## Kelch-like family member 40 (Klhl40), Rattus norvegicus

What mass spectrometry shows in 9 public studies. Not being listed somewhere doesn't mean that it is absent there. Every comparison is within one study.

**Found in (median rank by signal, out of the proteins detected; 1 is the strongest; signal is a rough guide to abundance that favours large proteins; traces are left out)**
- skeletal muscle — rank 320 of 3400 (1 study)
- plantaris muscle — rank 360 of 1100 (1 study)
- tibialis anterior muscle — rank 280 of 640 (1 study)
- cardiomyocytes — rank 1900 of 4000 (1 study)
- right atrium — rank 3600 of 5700 (1 study)
- heart — rank 3700 of 5700 (2 studies, 2800 to 4500)
- left atrium — rank 3700 of 5600 (1 study)

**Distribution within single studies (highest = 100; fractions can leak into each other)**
- skeletal muscle 100

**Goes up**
- 3 days of differentiation vs undifferentiated myoblasts, in membrane-enriched fraction of rat L6 myoblast cell line differentiated into myotubes: 1.3x (n=3)
- 7-day myotubes vs undifferentiated myoblasts, in membrane-enriched fraction of rat L6 myoblast cell line differentiated into myotubes: 1.4x (n=3)

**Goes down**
- Tbx18 transduction vs GFP transduction, in neonatal rat ventricular myocytes in culture: 1.7x (n=5)

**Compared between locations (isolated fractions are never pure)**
- right atrium vs right ventricle, in heart tissue of rats: 4.7x higher (n=3)
- leg muscle vs kidney, in Rattus norvegicus: quantified only in leg muscle (n=4)